Macaca fascicularis SLC25A6 – ADP/ATP translocase

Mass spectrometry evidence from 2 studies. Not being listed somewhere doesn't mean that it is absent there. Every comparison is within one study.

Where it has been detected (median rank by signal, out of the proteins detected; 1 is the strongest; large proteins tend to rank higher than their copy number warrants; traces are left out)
* spinal cord  no. 130 of 5200 (1 study)
* cerebral cortex  no. 160 of 5300 (1 study)

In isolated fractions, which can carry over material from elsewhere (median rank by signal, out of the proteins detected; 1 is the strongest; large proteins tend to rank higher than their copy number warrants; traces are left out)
* cerebral cortex, synaptosomes  no. 340 of 7900 (1 study)